# OEP61 – Outer envelope protein 61 in Arabidopsis thaliana

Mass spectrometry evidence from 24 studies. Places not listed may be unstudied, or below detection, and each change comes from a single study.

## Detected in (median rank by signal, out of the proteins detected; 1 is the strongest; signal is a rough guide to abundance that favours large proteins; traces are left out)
- dry seed  no. 890 of 2800 (1 study)
- seed  no. 1600 of 7800 (1 study)
- cell suspension culture  no. 1400 of 4800 (1 study)
- cultured cells  no. 1300 of 3500 (3 studies, 1200 to 4200)
- shoot  no. 1700 of 5200 (2 studies, 680 to 2800)
- seedling  no. 1700 of 5000 (6 studies, 610 to 2900)
- leaf epidermis  no. 1500 of 3700 (1 study)
- leaf epidermis (Arabidopsis thaliana with Fusarium graminearum)  no. 1500 of 3600 (1 study)
- whole plant  no. 3100 of 8500 (2 studies, 1900 to 4200)
- mature pollen  no. 2100 of 3700 (1 study)
- root  no. 4200 of 7600 (3 studies, 2600 to 5500)

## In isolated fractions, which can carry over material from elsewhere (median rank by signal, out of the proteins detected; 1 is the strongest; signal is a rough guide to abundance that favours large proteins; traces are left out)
- seed, polysomes  no. 910 of 5300 (1 study)
- seed, monosomes  no. 1400 of 6300 (1 study)

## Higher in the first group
- leaves of 28-day-old Arabidopsis thaliana plants | pNHP1 line vs wild type | 1.6x (n=3)
- seeds of Arabidopsis thaliana accession Cvi-0 vs seeds of Arabidopsis thaliana accession Col-0 | Cvi-0 vs Col-0, imbibed seeds, monosomal fraction | 4.4x (n=3)
- seeds of Arabidopsis thaliana accession Cvi-0 vs seeds of Arabidopsis thaliana accession Col-0 | Cvi-0 vs Col-0, imbibed seeds, polysomal fraction | 2.4x (n=3)
- Arabidopsis thaliana Col-0 plants | nitrogen starvation vs control with nitrogen | 1.8x (n=4)
- Arabidopsis thaliana plants | nitrogen starvation vs control with nitrogen, in atg5 knockout | 3.1x (n=4)
- Arabidopsis thaliana plants | nitrogen starvation vs control with nitrogen, in atg7 knockout | 9.6x (n=4)
- Arabidopsis thaliana plants | nitrogen starvation vs control with nitrogen, in atg8 nine-gene mutant | 2.3x (n=4)

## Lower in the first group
- leaves of 5-week-old Arabidopsis thaliana Col-0 plants | 8 h high light vs normal light | 2.6x (n=4)
- seeds of Arabidopsis thaliana accession Col-0 | imbibed (48 h) vs after-ripened seeds, monosomal fraction | 3.5x (n=3)
- whole seedlings of Arabidopsis thaliana Col-0 grown 3 days in the dark | 24 h white light vs 0 h (etiolated) | 1.6x (n=3)
- whole seedlings of Arabidopsis thaliana Col-0 grown 3 days in the dark | 48 h white light vs 0 h (etiolated) | 2.2x (n=3)
- whole seedlings of Arabidopsis thaliana Col-0 grown 3 days in the dark | 72 h white light vs 0 h (etiolated) | 2.2x (n=3)
- whole seedlings of Arabidopsis thaliana Col-0 grown 3 days in the dark | 96 h white light vs 0 h (etiolated) | 2.1x (n=3)
- Arabidopsis thaliana plants | carbon starvation vs control with carbon, in atg7 knockout | 1.8x (n=4)

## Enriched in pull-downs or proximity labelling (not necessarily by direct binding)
- streptavidin pull-downs from roots of Arabidopsis thaliana seedlings fed biotin | CASP1-TurboID vs plasma membrane TurboID (SYP122) | 8.6x (n=3)
- streptavidin pull-downs of biotinylated proteins from 4-day-old Arabidopsis thaliana seedlings | PNET1-TurboID pull-down vs wild type | quantified only in PNET1-TurboID (n=2)